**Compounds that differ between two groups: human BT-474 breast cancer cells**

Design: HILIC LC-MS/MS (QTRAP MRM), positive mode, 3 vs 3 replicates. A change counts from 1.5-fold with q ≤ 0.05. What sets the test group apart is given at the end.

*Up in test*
{"Name": "Lysine", "Fold change": "4.5×", "Consistent replicates": "3/3"}
{"Name": "Citrulline", "Fold change": "3.8×", "Consistent replicates": "3/3"}
{"Name": "NADH", "Fold change": "2.8×", "Consistent replicates": "3/3"}
{"Name": "Valine", "Fold change": "2.1×", "Consistent replicates": "3/3"}
{"Name": "Folic acid", "Fold change": "1.9×", "Consistent replicates": "3/3"}
{"Name": "Cyanocobalamin", "Fold change": "1.9×", "Consistent replicates": "3/3"}
{"Name": "Histidine", "Fold change": "1.8×", "Consistent replicates": "3/3"}
{"Name": "Tryptophan", "Fold change": "1.7×", "Consistent replicates": "3/3"}
{"Name": "Leucine", "Fold change": "1.6×", "Consistent replicates": "3/3"}
{"Name": "Tyrosine", "Fold change": "1.6×", "Consistent replicates": "3/3"}
{"Name": "Isoleucine", "Fold change": "1.6×", "Consistent replicates": "3/3"}
{"Name": "Threonine", "Fold change": "1.5×", "Consistent replicates": "3/3"}

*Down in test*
{"Compound": "Malonyl-CoA", "Fold change": "3.2×", "Consistent replicates": "3/3"}
{"Compound": "Pantothenic acid", "Fold change": "1.8×", "Consistent replicates": "3/3"}
{"Compound": "Urea", "Fold change": "1.7×", "Consistent replicates": "3/3"}
{"Compound": "NAD+", "Fold change": "1.6×", "Consistent replicates": "3/3"}

The comparison: 10 µM Fasnall vs vehicle. BT-474 cells were cultured with 10 µM Fasnall or DMSO for 24 h before methanol extraction and HILIC-MS/MS in positive mode. Fasnall was proposed as a fatty acid synthase inhibitor, but this study identifies it as a respiratory Complex I inhibitor. Blocking Complex I shifts the NADH/NAD+ ratio toward NADH.

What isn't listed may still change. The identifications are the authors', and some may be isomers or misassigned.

NADH rises 2.8-fold while NAD+ falls 1.6-fold, the redox shift expected from Complex I inhibition. Malonyl-CoA drops 3.2-fold. A broad set of essential amino acids (lysine, valine, histidine, tryptophan, leucine, isoleucine, threonine) accumulates, which may reflect slower growth.